Stable HA-IGF2BP2 expression versus empty vector in uninfected Huh7.5 human hepatoma cells

Huh7.5 human hepatoma cells were stably transduced with a lentivirus encoding HA-tagged IGF2BP2 or with an empty vector, and whole-cell lysates were taken from uninfected cultures. IGF2BP2 is an RNA-binding protein that controls the stability and translation of its target mRNAs and is exploited by Zika virus for replication.

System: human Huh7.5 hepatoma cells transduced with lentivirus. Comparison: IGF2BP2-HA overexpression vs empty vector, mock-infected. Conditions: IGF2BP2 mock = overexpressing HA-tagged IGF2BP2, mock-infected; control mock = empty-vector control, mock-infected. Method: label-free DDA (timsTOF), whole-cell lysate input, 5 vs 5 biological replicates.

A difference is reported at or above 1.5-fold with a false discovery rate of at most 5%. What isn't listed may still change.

Of 5262 proteins tested, 1 was higher and none lower in “IGF2BP2 mock” than in “control mock”.

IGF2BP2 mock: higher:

| gene name | fold change | same direction in | q |
| --- | --- | --- | --- |
| IGF2BP2 | 11× | 5/5 | 0.002 |

Apart from IGF2BP2 itself, which rises roughly tenfold, very few proteins change, so moderate overexpression of this RNA-binding protein does not broadly reshape protein levels in these cells.